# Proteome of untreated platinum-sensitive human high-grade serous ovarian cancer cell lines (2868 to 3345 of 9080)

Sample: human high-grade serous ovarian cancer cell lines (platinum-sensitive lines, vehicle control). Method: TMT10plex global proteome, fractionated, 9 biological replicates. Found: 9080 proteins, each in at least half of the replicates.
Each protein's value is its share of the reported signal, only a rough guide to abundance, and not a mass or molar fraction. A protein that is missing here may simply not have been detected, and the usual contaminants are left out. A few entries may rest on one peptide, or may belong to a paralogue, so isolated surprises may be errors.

FHL1 (Four and a half LIM domains protein 1): 100 ppm; CDK5RAP2 (CDK5 regulatory subunit-associated protein 2): 100 ppm; PLCG2 (1-phosphatidylinositol 4,5-bisphosphate phosphodiesterase gamma-2): 100 ppm; CNOT2 (CCR4-NOT transcription complex subunit 2): 100 ppm; COIL (Coilin): 100 ppm; PGP (Glycerol-3-phosphate phosphatase): 100 ppm; MAP4K5 (Mitogen-activated protein kinase kinase kinase kinase 5): 100 ppm; DCPS (m7GpppX diphosphatase): 100 ppm; BCAT1 (Branched-chain-amino-acid aminotransferase, cytosolic): 100 ppm; KIF4B (Chromosome-associated kinesin KIF4B): 100 ppm; TXNDC17 (Thioredoxin domain-containing protein 17): 100 ppm; RUFY2 (RUN and FYVE domain-containing protein 2): 100 ppm; KAT7 (Histone acetyltransferase KAT7): 100 ppm; CANT1 (Soluble calcium-activated nucleotidase 1): 100 ppm; MRPL47 (Large ribosomal subunit protein uL29m): 100 ppm; ATAD1 (Outer mitochondrial transmembrane helix translocase): 100 ppm; ITGB5 (Integrin beta-5): 100 ppm; ASMTL (Probable bifunctional dTTP/UTP pyrophosphatase/methyltransferase protein): 100 ppm; DCXR (L-xylulose reductase): 100 ppm; SAAL1 (Protein SAAL1): 100 ppm; PTK2B (Protein-tyrosine kinase 2-beta): 100 ppm.
PWP1 (Periodic tryptophan protein 1 homolog): 100 ppm; MTMR12 (Myotubularin-related protein 12): 100 ppm; MRPL13 (Large ribosomal subunit protein uL13m): 100 ppm; CA3 (Carbonic anhydrase 3): 100 ppm; LDLR (Low-density lipoprotein receptor): 99 ppm; STX7 (Syntaxin-7): 99 ppm; SIN3B (Paired amphipathic helix protein Sin3b): 99 ppm; DHFR (Dihydrofolate reductase): 99 ppm; CEP192 (Centrosomal protein of 192 kDa): 99 ppm; WAC (WW domain-containing adapter protein with coiled-coil): 99 ppm; PAFAH1B3 (Platelet-activating factor acetylhydrolase IB subunit alpha1): 99 ppm; NOP53 (Ribosome biogenesis protein NOP53): 99 ppm; MRC2 (C-type mannose receptor 2): 99 ppm; PIK3CB (Phosphatidylinositol 4,5-bisphosphate 3-kinase catalytic subunit beta isoform): 99 ppm; EXT2 (Exostosin-2): 99 ppm; THG1L (Probable tRNA(His) guanylyltransferase): 99 ppm; SERPINB5 (Serpin B5): 99 ppm; NDRG3 (Protein NDRG3): 99 ppm; WDR91 (WD repeat-containing protein 91): 99 ppm; CSNK1E (Casein kinase I isoform epsilon): 99 ppm; CIC (I3L2J0_HUMAN Protein capicua homolog): 99 ppm.
DGKA (Diacylglycerol kinase alpha): 99 ppm; NCSTN (Nicastrin): 99 ppm; CHEK1 (Serine/threonine-protein kinase Chk1): 99 ppm; TMX2 (Thioredoxin-related transmembrane protein 2): 99 ppm; ABI2 (Abl interactor 2): 98 ppm; MBD3 (Methyl-CpG-binding domain protein 3): 98 ppm; AKAP11 (A-kinase anchor protein 11): 98 ppm; AAR2 (Protein AAR2 homolog): 98 ppm; DENR (Density-regulated protein): 98 ppm; BCAP29 (B-cell receptor-associated protein 29): 98 ppm; COX5B (Cytochrome c oxidase subunit 5B, mitochondrial): 98 ppm; SNX4 (Sorting nexin-4): 98 ppm; ABCC4 (ATP-binding cassette sub-family C member 4): 98 ppm; NOM1 (Nucleolar MIF4G domain-containing protein 1): 98 ppm; PDCD10 (Programmed cell death protein 10): 98 ppm; STOML2 (Stomatin-like protein 2, mitochondrial): 98 ppm; SPR (Sepiapterin reductase): 98 ppm; ABR (Active breakpoint cluster region-related protein): 98 ppm; ANK2 (Ankyrin-2): 98 ppm; POLD2 (DNA polymerase delta subunit 2): 98 ppm; COBLL1 (Cordon-bleu protein-like 1): 97 ppm.
URI1 (Unconventional prefoldin RPB5 interactor 1): 97 ppm; VAC14 (Protein VAC14 homolog): 97 ppm; RPAP1 (RNA polymerase II-associated protein 1): 97 ppm; SLMAP (Sarcolemmal membrane-associated protein): 97 ppm; SF3B5 (Splicing factor 3B subunit 5): 97 ppm; ATP5ME (ATP synthase F(0) complex subunit e, mitochondrial): 97 ppm; NCOA5 (Nuclear receptor coactivator 5): 97 ppm; MRPL9 (Large ribosomal subunit protein bL9m): 97 ppm; BLTP2 (Bridge-like lipid transfer protein family member 2): 97 ppm; ELP3 (Elongator complex protein 3): 97 ppm; MRPL19 (Large ribosomal subunit protein bL19m): 97 ppm; RPL27A (Large ribosomal subunit protein uL15): 97 ppm; SRP9 (Signal recognition particle 9 kDa protein): 97 ppm; MAP4K3 (Mitogen-activated protein kinase kinase kinase kinase 3): 97 ppm; LRRC8D (Volume-regulated anion channel subunit LRRC8D): 97 ppm; CYB5R1 (NADH-cytochrome b5 reductase 1): 97 ppm; NOP16 (Nucleolar protein 16): 97 ppm; DPH2 (2-(3-amino-3-carboxypropyl)histidine synthase subunit 2): 97 ppm; PNO1 (RNA-binding protein PNO1): 97 ppm; RALGPS2 (Ras-specific guanine nucleotide-releasing factor RalGPS2): 97 ppm; CORO1A (Coronin-1A): 96 ppm.
NIPSNAP1 (Protein NipSnap homolog 1): 96 ppm; FLAD1 (FAD synthase): 96 ppm; PHKA2 (Phosphorylase b kinase regulatory subunit alpha, liver isoform): 96 ppm; TAF6 (Transcription initiation factor TFIID subunit 6): 96 ppm; SNX8 (Sorting nexin-8): 96 ppm; INCENP (Inner centromere protein): 96 ppm; VPS41 (Vacuolar protein sorting-associated protein 41 homolog): 96 ppm; SARS2 (Serine--tRNA ligase, mitochondrial): 96 ppm; ECHDC1 (Ethylmalonyl-CoA decarboxylase): 96 ppm; MRPS7 (Small ribosomal subunit protein uS7m): 96 ppm; SRGAP3 (SLIT-ROBO Rho GTPase-activating protein 3): 96 ppm; MSTO1 (Protein misato homolog 1): 96 ppm; UBXN4 (UBX domain-containing protein 4): 96 ppm; SIPA1L1 (Signal-induced proliferation-associated 1-like protein 1): 96 ppm; GABPA (GA-binding protein alpha chain): 96 ppm; PQBP1 (Polyglutamine-binding protein 1): 96 ppm; ASCC1 (Activating signal cointegrator 1 complex subunit 1): 96 ppm; CDC42BPG (Serine/threonine-protein kinase MRCK gamma): 96 ppm; SEL1L (Protein sel-1 homolog 1): 96 ppm; RDH11 (Retinol dehydrogenase 11): 96 ppm; PLD3 (5'-3' exonuclease PLD3): 96 ppm.
GOLPH3 (Golgi phosphoprotein 3): 96 ppm; RABGEF1 (Rab5 GDP/GTP exchange factor): 96 ppm; WFS1 (Wolframin): 96 ppm; EGLN1 (Egl nine homolog 1): 96 ppm; SOD1 (Superoxide dismutase [Cu-Zn]): 96 ppm; TOR1AIP1 (Torsin-1A-interacting protein 1): 96 ppm; IRF2BP2 (Interferon regulatory factor 2-binding protein 2): 96 ppm; GSPT2 (Eukaryotic peptide chain release factor GTP-binding subunit ERF3B): 95 ppm; MED17 (Mediator of RNA polymerase II transcription subunit 17): 95 ppm; POLR3E (DNA-directed RNA polymerase III subunit RPC5): 95 ppm; PLEK2 (Pleckstrin-2): 95 ppm; PIN4 (Peptidyl-prolyl cis-trans isomerase NIMA-interacting 4): 95 ppm; HSPG2 (Basement membrane-specific heparan sulfate proteoglycan core protein): 95 ppm; ATG3 (Ubiquitin-like-conjugating enzyme ATG3): 95 ppm; CHMP4A (Charged multivesicular body protein 4a): 95 ppm; EXOSC3 (Exosome complex component RRP40): 95 ppm; ECD (Protein ecdysoneless homolog): 95 ppm; LRP1 (Prolow-density lipoprotein receptor-related protein 1): 95 ppm; FAM83D (Protein FAM83D): 95 ppm; METTL14 (N(6)-adenosine-methyltransferase non-catalytic subunit METTL14): 95 ppm; TRAPPC12 (Trafficking protein particle complex subunit 12): 95 ppm.
ARHGAP17 (Rho GTPase-activating protein 17): 95 ppm; QPRT (Nicotinate-nucleotide pyrophosphorylase [carboxylating]): 95 ppm; RAB12 (Ras-related protein Rab-12): 95 ppm; FUCA2 (Plasma alpha-L-fucosidase): 95 ppm; SLC12A4 (Solute carrier family 12 member 4): 95 ppm; CTPS2 (CTP synthase 2): 95 ppm; CARS2 (Probable cysteine--tRNA ligase, mitochondrial): 95 ppm; POLR2C (DNA-directed RNA polymerase II subunit RPB3): 95 ppm; YARS2 (Tyrosine--tRNA ligase, mitochondrial): 95 ppm; YTHDF2 (YTH domain-containing family protein 2): 94 ppm; ZC3H13 (Zinc finger CCCH domain-containing protein 13): 94 ppm; ZFAND1 (AN1-type zinc finger protein 1): 94 ppm; CASP6 (Caspase-6): 94 ppm; MAP7 (Ensconsin): 94 ppm; NDC1 (Nucleoporin NDC1): 94 ppm; UBE2Q1 (Ubiquitin-conjugating enzyme E2 Q1): 94 ppm; MCCC1 (Methylcrotonoyl-CoA carboxylase subunit alpha, mitochondrial): 94 ppm; DCK (Deoxycytidine kinase): 94 ppm; DCP1A (mRNA-decapping enzyme 1A): 94 ppm; ZNF800 (Zinc finger protein 800): 94 ppm; KLC4 (Kinesin light chain 4): 94 ppm.
EWSR1 (RNA-binding protein EWS): 94 ppm; SLC12A2 (Solute carrier family 12 member 2): 94 ppm; CHEK2 (Serine/threonine-protein kinase Chk2): 94 ppm; IMP4 (U3 small nucleolar ribonucleoprotein protein IMP4): 94 ppm; GALK1 (Galactokinase): 94 ppm; AAAS (Aladin): 94 ppm; DDX28 (Probable ATP-dependent RNA helicase DDX28): 94 ppm; PPP1R9B (Neurabin-2): 94 ppm; XPNPEP3 (Xaa-Pro aminopeptidase 3): 94 ppm; WRNIP1 (ATPase WRNIP1): 94 ppm; NELFB (Negative elongation factor B): 94 ppm; ATP5MG (ATP synthase F(0) complex subunit g, mitochondrial): 94 ppm; GLE1 (mRNA export factor GLE1): 94 ppm; ARHGEF17 (Rho guanine nucleotide exchange factor 17): 94 ppm; ACOX3 (Peroxisomal acyl-coenzyme A oxidase 3): 93 ppm; HELZ (Probable helicase with zinc finger domain): 93 ppm; IPO13 (Importin-13): 93 ppm; PLBD2 (Putative phospholipase B-like 2): 93 ppm; TMX1 (Thioredoxin-related transmembrane protein 1): 93 ppm; KIF3A (Kinesin-like protein KIF3A): 93 ppm; PPT1 (Palmitoyl-protein thioesterase 1): 93 ppm.
CBL (E3 ubiquitin-protein ligase CBL): 93 ppm; GBP2 (Guanylate-binding protein 2): 93 ppm; CDC123 (Translation initiation factor eIF2 assembly protein): 93 ppm; RHOT2 (Mitochondrial Rho GTPase 2): 93 ppm; RBMS2 (RNA-binding motif, single-stranded-interacting protein 2): 93 ppm; MIDEAS (Mitotic deacetylase-associated SANT domain protein): 93 ppm; L1RE1 (LINE-1 retrotransposable element ORF1 protein): 93 ppm; RDH14 (Retinol dehydrogenase 14): 93 ppm; GAR1 (H/ACA ribonucleoprotein complex subunit 1): 93 ppm; DDX60 (Probable ATP-dependent RNA helicase DDX60): 93 ppm; EDF1 (Endothelial differentiation-related factor 1): 93 ppm; MAP2K3 (Dual specificity mitogen-activated protein kinase kinase 3): 93 ppm; RRAS2 (Ras-related protein R-Ras2): 93 ppm; ERI1 (3'-5' exoribonuclease 1): 93 ppm; OXA1L (Mitochondrial inner membrane protein OXA1L): 93 ppm; COL18A1 (Collagen alpha-1(XVIII) chain): 93 ppm; SORT1 (Sortilin): 93 ppm; NDUFB6 (NADH dehydrogenase [ubiquinone] 1 beta subcomplex subunit 6): 92 ppm; SH3BP1 (SH3 domain-binding protein 1): 92 ppm; CCDC50 (Coiled-coil domain-containing protein 50): 92 ppm; NCOA3 (Nuclear receptor coactivator 3): 92 ppm.
MARCKSL1 (MARCKS-related protein): 92 ppm; MPHOSPH8 (M-phase phosphoprotein 8): 92 ppm; RARS2 (Probable arginine--tRNA ligase, mitochondrial): 92 ppm; WDR77 (Methylosome protein WDR77): 92 ppm; IMPA1 (Inositol monophosphatase 1): 92 ppm; FDFT1 (Squalene synthase): 92 ppm; NCK1 (SH2/SH3 adapter protein NCK1): 92 ppm; CC2D1B (Coiled-coil and C2 domain-containing protein 1B): 92 ppm; ODR4 (Protein odr-4 homolog): 92 ppm; PHKB (Phosphorylase b kinase regulatory subunit beta): 92 ppm; ITPK1 (Inositol-tetrakisphosphate 1-kinase): 92 ppm; PSMD9 (26S proteasome non-ATPase regulatory subunit 9): 92 ppm; CLTB (Clathrin light chain B): 92 ppm; COG1 (Conserved oligomeric Golgi complex subunit 1): 92 ppm; MRPS2 (Small ribosomal subunit protein uS2m): 92 ppm; FAT1 (Protocadherin Fat 1): 92 ppm; LRSAM1 (E3 ubiquitin-protein ligase LRSAM1): 91 ppm; GCDH (Glutaryl-CoA dehydrogenase, mitochondrial): 91 ppm; PMS2 (Mismatch repair endonuclease PMS2): 91 ppm; COL6A1 (Collagen alpha-1(VI) chain): 91 ppm; FIBP (Acidic fibroblast growth factor intracellular-binding protein): 91 ppm.
ACACB (Acetyl-CoA carboxylase 2): 91 ppm; PTGR1 (Prostaglandin reductase 1): 91 ppm; ZC3HAV1L (Zinc finger CCCH-type antiviral protein 1-like): 91 ppm; ISG20L2 (Interferon-stimulated 20 kDa exonuclease-like 2): 91 ppm; NF2 (Merlin): 91 ppm; CAND2 (Cullin-associated NEDD8-dissociated protein 2): 91 ppm; TOX4 (TOX high mobility group box family member 4): 91 ppm; BCR (Breakpoint cluster region protein): 91 ppm; POLD3 (DNA polymerase delta subunit 3): 91 ppm; WDR46 (WD repeat-containing protein 46): 91 ppm; ATP13A3 (Polyamine-transporting ATPase 13A3): 91 ppm; ASCC2 (Activating signal cointegrator 1 complex subunit 2): 91 ppm; KIAA0319L (Dyslexia-associated protein KIAA0319-like protein): 91 ppm; RRP8 (Ribosomal RNA-processing protein 8): 91 ppm; HIBADH (3-hydroxyisobutyrate dehydrogenase, mitochondrial): 91 ppm; ABLIM1 (Actin-binding LIM protein 1): 91 ppm; TRAF2 (TNF receptor-associated factor 2): 91 ppm; CSRP1 (Cysteine and glycine-rich protein 1): 91 ppm; TMEM33 (Transmembrane protein 33): 91 ppm; DDAH2 (Putative hydrolase DDAH2): 91 ppm; TRIM47 (E3 ubiquitin-protein ligase TRIM47): 91 ppm.
ITGB6 (Integrin beta-6): 91 ppm; PPCS (Phosphopantothenate--cysteine ligase): 90 ppm; SUMO3 (Small ubiquitin-related modifier 3): 90 ppm; KEAP1 (Kelch-like ECH-associated protein 1): 90 ppm; SLFN11 (Schlafen family member 11): 90 ppm; DYNLRB1 (Dynein light chain roadblock-type 1): 90 ppm; PAFAH1B2 (Platelet-activating factor acetylhydrolase IB subunit alpha2): 90 ppm; EMD (Emerin): 90 ppm; MROH1 (Maestro heat-like repeat-containing protein family member 1): 90 ppm; SERPINB9 (Serpin B9): 90 ppm; EIF4E (Eukaryotic translation initiation factor 4E): 90 ppm; ARMC1 (Armadillo repeat-containing protein 1): 90 ppm; SUMO1 (Small ubiquitin-related modifier 1): 90 ppm; UPF3B (Regulator of nonsense transcripts 3B): 90 ppm; TNIK (TRAF2 and NCK-interacting protein kinase): 90 ppm; MARS2 (Methionine--tRNA ligase, mitochondrial): 90 ppm; DUSP12 (Dual specificity protein phosphatase 12): 90 ppm; DNAJC21 (DnaJ homolog subfamily C member 21): 90 ppm; CASP2 (Caspase-2): 90 ppm; RNASEH2A (Ribonuclease H2 subunit A): 90 ppm; CNNM3 (Metal transporter CNNM3): 90 ppm.
HEXA (Beta-hexosaminidase subunit alpha): 90 ppm; GUSB (Beta-glucuronidase): 90 ppm; PEX14 (Peroxisomal membrane protein PEX14): 90 ppm; NUF2 (Kinetochore protein Nuf2): 90 ppm; LCP1 (Plastin-2): 90 ppm; GINS4 (DNA replication complex GINS protein SLD5): 90 ppm; SPTBN4 (Spectrin beta chain, non-erythrocytic 4): 90 ppm; HMCES (Abasic site processing protein HMCES): 90 ppm; SPATS2 (Spermatogenesis-associated serine-rich protein 2): 89 ppm; RAB3D (Ras-related protein Rab-3D): 89 ppm; SRSF10 (Serine/arginine-rich splicing factor 10): 89 ppm; TRUB1 (Pseudouridylate synthase TRUB1): 89 ppm; PHPT1 (14 kDa phosphohistidine phosphatase): 89 ppm; MICAL2 ([F-actin]-monooxygenase MICAL2): 89 ppm; ECSIT (Evolutionarily conserved signaling intermediate in Toll pathway, mitochondrial): 89 ppm; RCOR1 (REST corepressor 1): 89 ppm; SRP14 (Signal recognition particle 14 kDa protein): 89 ppm; RAB2A (Ras-related protein Rab-2A): 89 ppm; DOCK6 (Dedicator of cytokinesis protein 6): 89 ppm; AKAP8L (A-kinase anchor protein 8-like): 89 ppm; COPZ1 (Coatomer subunit zeta-1): 89 ppm.
SRSF7 (Serine/arginine-rich splicing factor 7): 89 ppm; WDR45B (WD repeat domain phosphoinositide-interacting protein 3): 89 ppm; PDLIM4 (PDZ and LIM domain protein 4): 89 ppm; C5orf22 (UPF0489 protein C5orf22): 89 ppm; TMEM209 (Transmembrane protein 209): 89 ppm; STX5 (Syntaxin-5): 89 ppm; HMGA1 (High mobility group protein HMG-I/HMG-Y): 89 ppm; NTPCR (Cancer-related nucleoside-triphosphatase): 89 ppm; RPA3 (Replication protein A 14 kDa subunit): 89 ppm; GCFC2 (Intron Large complex component GCFC2): 89 ppm; ARRB1 (Beta-arrestin-1): 89 ppm; GPATCH4 (G patch domain-containing protein 4): 89 ppm; LLGL1 (Lethal(2) giant larvae protein homolog 1): 89 ppm; RMDN1 (Regulator of microtubule dynamics protein 1): 89 ppm; RABGGTB (Geranylgeranyl transferase type-2 subunit beta): 89 ppm; SKA3 (Spindle and kinetochore-associated protein 3): 89 ppm; DLGAP4 (Disks large-associated protein 4): 89 ppm; POLR2G (DNA-directed RNA polymerase II subunit RPB7): 89 ppm; GMPPB (Mannose-1-phosphate guanylyltransferase catalytic subunit beta): 89 ppm; TRAPPC9 (Trafficking protein particle complex subunit 9): 89 ppm; LSM12 (Protein LSM12): 88 ppm.
RBM47 (RNA-binding protein 47): 88 ppm; DLG5 (Disks large homolog 5): 88 ppm; SENP3 (Sentrin-specific protease 3): 88 ppm; SLC25A22 (Mitochondrial glutamate carrier 1): 88 ppm; ARL3 (ADP-ribosylation factor-like protein 3): 88 ppm; UAP1L1 (UDP-N-acetylhexosamine pyrophosphorylase-like protein 1): 88 ppm; PTGFRN (Prostaglandin F2 receptor negative regulator): 88 ppm; QTRT1 (Queuine tRNA-ribosyltransferase catalytic subunit 1): 88 ppm; PPM1F (Protein phosphatase 1F): 88 ppm; TBCEL (Tubulin-specific chaperone cofactor E-like protein): 88 ppm; ENO2 (Gamma-enolase): 88 ppm; FMNL1 (Formin-like protein 1): 88 ppm; DCTN4 (Dynactin subunit 4): 88 ppm; CCNB1 (G2/mitotic-specific cyclin-B1): 88 ppm; EXOC6 (Exocyst complex component 6): 88 ppm; ISY1 (Pre-mRNA-splicing factor ISY1 homolog): 88 ppm; PHF5A (PHD finger-like domain-containing protein 5A): 88 ppm; ZYG11B (Protein zyg-11 homolog B): 88 ppm; ACOT2 (Acyl-coenzyme A thioesterase 2, mitochondrial): 88 ppm; GTF2F1 (General transcription factor IIF subunit 1): 88 ppm; L2HGDH (L-2-hydroxyglutarate dehydrogenase, mitochondrial): 88 ppm.
WLS (Protein wntless homolog): 88 ppm; SAMD4B (Protein Smaug homolog 2): 88 ppm; EMC2 (ER membrane protein complex subunit 2): 88 ppm; ARHGEF11 (Rho guanine nucleotide exchange factor 11): 88 ppm; ERGIC3 (Endoplasmic reticulum-Golgi intermediate compartment protein 3): 87 ppm; USP25 (Ubiquitin carboxyl-terminal hydrolase 25): 87 ppm; C11orf68 (UPF0696 protein C11orf68): 87 ppm; HMGN5 (High mobility group nucleosome-binding domain-containing protein 5): 87 ppm; ARL1 (ADP-ribosylation factor-like protein 1): 87 ppm; RTKN (Rhotekin): 87 ppm; AP3M1 (AP-3 complex subunit mu-1): 87 ppm; ZFC3H1 (Zinc finger C3H1 domain-containing protein): 87 ppm; FNBP4 (Formin-binding protein 4): 87 ppm; CMSS1 (Protein CMSS1): 87 ppm; ALDH1A1 (Aldehyde dehydrogenase 1A1): 87 ppm; MOB4 (MOB-like protein phocein): 87 ppm; RRP9 (U3 small nucleolar RNA-interacting protein 2): 87 ppm; ARFGAP2 (ADP-ribosylation factor GTPase-activating protein 2): 87 ppm; STAMBP (STAM-binding protein): 87 ppm; UVRAG (UV radiation resistance-associated gene protein): 87 ppm; PROSER2 (Proline and serine-rich protein 2): 87 ppm.
INTS8 (Integrator complex subunit 8): 87 ppm; ARMC10 (Armadillo repeat-containing protein 10): 87 ppm; MRPS15 (Small ribosomal subunit protein uS15m): 87 ppm; PHKA1 (Phosphorylase b kinase regulatory subunit alpha, skeletal muscle isoform): 87 ppm; PMS1 (PMS1 protein homolog 1): 87 ppm; PPP1R37 (Protein phosphatase 1 regulatory subunit 37): 87 ppm; PLEKHG3 (Pleckstrin homology domain-containing family G member 3): 87 ppm; TRIM32 (E3 ubiquitin-protein ligase TRIM32): 87 ppm; PTMA (Prothymosin alpha): 87 ppm; CRABP1 (Cellular retinoic acid-binding protein 1): 87 ppm; WASF2 (Actin-binding protein WASF2): 87 ppm; MB21D2 (Nucleotidyltransferase MB21D2): 87 ppm; POLR3C (DNA-directed RNA polymerase III subunit RPC3): 87 ppm; PARD6B (Partitioning defective 6 homolog beta): 86 ppm; CKMT1A (Creatine kinase U-type, mitochondrial): 86 ppm; ATP5J2-PTCD1 (G3V325_HUMAN Pentatricopeptide repeat-containing protein 1, mitochondrial): 86 ppm; PUM2 (Pumilio homolog 2): 86 ppm; ATP6V1D (V-type proton ATPase subunit D): 86 ppm; RABEPK (Rab9 effector protein with kelch motifs): 86 ppm; PEA15 (Astrocytic phosphoprotein PEA-15): 86 ppm; HMGN1 (Non-histone chromosomal protein HMG-14): 86 ppm.
ARF5 (ADP-ribosylation factor 5): 86 ppm; EPS8L1 (Epidermal growth factor receptor kinase substrate 8-like protein 1): 86 ppm; VPS29 (Vacuolar protein sorting-associated protein 29): 86 ppm; PPP2R5A (Serine/threonine-protein phosphatase 2A 56 kDa regulatory subunit alpha isoform): 86 ppm; UBE2H (Ubiquitin-conjugating enzyme E2 H): 86 ppm; NHSL3 (NHS-like protein 3): 86 ppm; PAXBP1 (PAX3- and PAX7-binding protein 1): 86 ppm; NRDE2 (Nuclear exosome regulator NRDE2): 86 ppm; UBQLN1 (Ubiquilin-1): 86 ppm; DHRS4 (Dehydrogenase/reductase SDR family member 4): 86 ppm; CEP290 (Centrosomal protein of 290 kDa): 86 ppm; RPS25 (Small ribosomal subunit protein eS25): 86 ppm; SREK1 (Splicing regulatory glutamine/lysine-rich protein 1): 86 ppm; SMAD4 (Mothers against decapentaplegic homolog 4): 86 ppm; VANGL1 (Vang-like protein 1): 86 ppm; LANCL2 (LanC-like protein 2): 86 ppm; HGH1 (Protein HGH1 homolog): 86 ppm; SFXN1 (Sideroflexin-1): 86 ppm; NFS1 (Cysteine desulfurase): 86 ppm; TTC17 (Tetratricopeptide repeat protein 17): 86 ppm; POLR2E (DNA-directed RNA polymerases I, II, and III subunit RPABC1): 85 ppm.
MADD (MAP kinase-activating death domain protein): 85 ppm; NUP62 (Nuclear pore glycoprotein p62): 85 ppm; NGDN (Neuroguidin): 85 ppm; PTPN9 (Tyrosine-protein phosphatase non-receptor type 9): 85 ppm; ANKMY2 (Ankyrin repeat and MYND domain-containing protein 2): 85 ppm; SH3KBP1 (SH3 domain-containing kinase-binding protein 1): 85 ppm; EXOSC2 (Exosome complex component RRP4): 85 ppm; SPG7 (Mitochondrial inner membrane m-AAA protease component paraplegin): 85 ppm; PRPS1 (Ribose-phosphate pyrophosphokinase 1): 85 ppm; UBE2I (SUMO-conjugating enzyme UBC9): 85 ppm; RRAS (Ras-related protein R-Ras): 85 ppm; CD9 (CD9 antigen): 85 ppm; MRPL48 (Large ribosomal subunit protein mL48): 85 ppm; CCNK (Cyclin-K): 85 ppm; PIKFYVE (1-phosphatidylinositol 3-phosphate 5-kinase): 85 ppm; DHX33 (ATP-dependent RNA helicase DHX33): 85 ppm; EZH2 (Histone-lysine N-methyltransferase EZH2): 85 ppm; PLPBP (Pyridoxal phosphate homeostasis protein): 85 ppm; ACBD6 (Acyl-CoA-binding domain-containing protein 6): 85 ppm; CENPE (Centromere-associated protein E): 85 ppm; LRIF1 (Ligand-dependent nuclear receptor-interacting factor 1): 85 ppm.
TTI2 (TELO2-interacting protein 2): 85 ppm; NAXD (ATP-dependent (S)-NAD(P)H-hydrate dehydratase): 85 ppm; KIAA1671 (Uncharacterized protein KIAA1671): 85 ppm; PPP1R8 (Nuclear inhibitor of protein phosphatase 1): 84 ppm; ERLIN2 (Erlin-2): 84 ppm; NAPRT (Nicotinate phosphoribosyltransferase): 84 ppm; LNPK (Endoplasmic reticulum junction formation protein lunapark): 84 ppm; NUDT19 (Acyl-coenzyme A diphosphatase NUDT19): 84 ppm; INTS6 (Integrator complex subunit 6): 84 ppm; CASP4 (Caspase-4): 84 ppm; PHF2 (Lysine-specific demethylase PHF2): 84 ppm; DHRS7 (Dehydrogenase/reductase SDR family member 7): 84 ppm; SLU7 (Pre-mRNA-splicing factor SLU7): 84 ppm; NTMT1 (N-terminal Xaa-Pro-Lys N-methyltransferase 1): 84 ppm; LYN (Tyrosine-protein kinase Lyn): 84 ppm; MPHOSPH6 (M-phase phosphoprotein 6): 84 ppm; PARP2 (Poly [ADP-ribose] polymerase 2): 84 ppm; SSR1 (Translocon-associated protein subunit alpha): 84 ppm; RAF1 (RAF proto-oncogene serine/threonine-protein kinase): 84 ppm; DRAP1 (Dr1-associated corepressor): 84 ppm; KIF16B (Kinesin-like protein KIF16B): 84 ppm.
MEN1 (Menin): 84 ppm; AFF4 (AF4/FMR2 family member 4): 84 ppm; PDCD4 (Programmed cell death protein 4): 84 ppm; XPC (DNA repair protein complementing XP-C cells): 84 ppm; CNOT4 (CCR4-NOT transcription complex subunit 4): 84 ppm; TUBGCP3 (Gamma-tubulin complex component 3): 83 ppm; PPP3R1 (Calcineurin subunit B type 1): 83 ppm; SLC34A2 (Sodium-dependent phosphate transport protein 2B): 83 ppm; FOCAD (Focadhesin): 83 ppm; EFR3A (Protein EFR3 homolog A): 83 ppm; RAP2B (Ras-related protein Rap-2b): 83 ppm; SRSF3 (Serine/arginine-rich splicing factor 3): 83 ppm; PMVK (Phosphomevalonate kinase): 83 ppm; PDPK1 (3-phosphoinositide-dependent protein kinase 1): 83 ppm; PTGR2 (Prostaglandin reductase 2): 83 ppm; AVL9 (Late secretory pathway protein AVL9 homolog): 83 ppm; MTCH1 (Mitochondrial carrier homolog 1): 83 ppm; MAPKAPK3 (MAP kinase-activated protein kinase 3): 83 ppm; GCC1 (GRIP and coiled-coil domain-containing protein 1): 83 ppm; ISOC1 (Isochorismatase domain-containing protein 1): 83 ppm; PFDN1 (Prefoldin subunit 1): 83 ppm.
UBE2G1 (Ubiquitin-conjugating enzyme E2 G1): 83 ppm; RIN1 (Ras and Rab interactor 1): 83 ppm; DGCR8 (Microprocessor complex subunit DGCR8): 83 ppm; RABL3 (Rab-like protein 3): 83 ppm; COMMD10 (COMM domain-containing protein 10): 83 ppm; MESD (LRP chaperone MESD): 83 ppm; DPF2 (Zinc finger protein ubi-d4): 83 ppm; TBC1D1 (TBC1 domain family member 1): 83 ppm; SLC44A2 (Choline transporter-like protein 2): 83 ppm; EML3 (Echinoderm microtubule-associated protein-like 3): 83 ppm; GLYR1 (Cytokine-like nuclear factor N-PAC): 83 ppm; INTS10 (Integrator complex subunit 10): 83 ppm; MRPL10 (Large ribosomal subunit protein uL10m): 82 ppm; TENT4B (Terminal nucleotidyltransferase 4B): 82 ppm; KDM5A (Lysine-specific demethylase 5A): 82 ppm; CAMK2D (Calcium/calmodulin-dependent protein kinase type II subunit delta): 82 ppm; TLK1 (Serine/threonine-protein kinase tousled-like 1): 82 ppm; UPP1 (Uridine phosphorylase 1): 82 ppm; MAIP1 (m-AAA protease-interacting protein 1, mitochondrial): 82 ppm; SPAG1 (Sperm-associated antigen 1): 82 ppm; CYB5R2 (NADH-cytochrome b5 reductase 2): 82 ppm.
SUN2 (SUN domain-containing protein 2): 82 ppm; PDCL3 (Phosducin-like protein 3): 82 ppm; CEP350 (Centrosome-associated protein 350): 82 ppm; SLX9 (Ribosome biogenesis protein SLX9 homolog): 82 ppm; HIF1AN (Hypoxia-inducible factor 1-alpha inhibitor): 82 ppm; PRKAR1B (cAMP-dependent protein kinase type I-beta regulatory subunit): 82 ppm; GPT2 (Alanine aminotransferase 2): 82 ppm; PRPF38A (Pre-mRNA-splicing factor 38A): 82 ppm; CDKN2A (Cyclin-dependent kinase inhibitor 2A): 82 ppm; NLE1 (Notchless protein homolog 1): 82 ppm; RLF (Zinc finger protein Rlf): 82 ppm; LUC7L (Putative RNA-binding protein Luc7-like 1): 82 ppm; INTS11 (Integrator complex subunit 11): 82 ppm; RBM5 (RNA-binding protein 5): 82 ppm; OGDHL (2-oxoglutarate dehydrogenase-like, mitochondrial): 82 ppm; METTL2B (tRNA N(3)-cytidine methyltransferase METTL2B): 82 ppm.